**Sodium/hydrogen exchanger (ZMO0846), Zymomonas mobilis**

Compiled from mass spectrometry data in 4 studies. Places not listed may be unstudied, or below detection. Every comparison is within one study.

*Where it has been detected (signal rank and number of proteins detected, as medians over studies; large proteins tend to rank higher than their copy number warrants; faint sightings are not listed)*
- cultured cells; #900 of 1600 (4 studies, 820 to 940)

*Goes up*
- cellobiose-adapted growth vs glucose growth — extracellular fraction (culture supernatant) of Zymomonas mobilis ZM4 expressing Caulobacter crescentus glycosyl hydrolase GH3 — 2.2x (n=3)

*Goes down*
- 25% hydrolysate vs minimal medium — Zymomonas mobilis ZM4 cultures grown anaerobically — 1.7x (n=3)
- 50% hydrolysate vs minimal medium — Zymomonas mobilis ZM4 cultures grown anaerobically — 2.1x (n=3)
- 100% hydrolysate vs minimal medium — Zymomonas mobilis ZM4 cultures grown anaerobically — 1.5x (n=3)